CHLRE_13g572900v5, oligopeptidase A, Chlamydomonas reinhardtii

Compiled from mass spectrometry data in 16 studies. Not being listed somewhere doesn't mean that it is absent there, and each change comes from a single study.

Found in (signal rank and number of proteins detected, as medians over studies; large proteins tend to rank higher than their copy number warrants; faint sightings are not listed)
- cultured cells: rank 860 of 2300 (15 studies, middle half 560 to 890)

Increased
- very low CO2 (24 h) vs high CO2, in wild type, in Chlamydomonas reinhardtii CC-4349 cells grown photoautotrophically: 1.5x (n=6)

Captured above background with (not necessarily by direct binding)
- uL5c-HA pull-down vs untagged control, both at 25 °C, in anti-HA pull-downs of plastid ribosomes (uL5c-HA) from Chlamydomonas reinhardtii CC-1690 cells vs anti-HA pull-downs from Chlamydomonas reinhardtii CC-1690 cells without HA-tagged protein: quantified only in L5-HA 25C (n=3)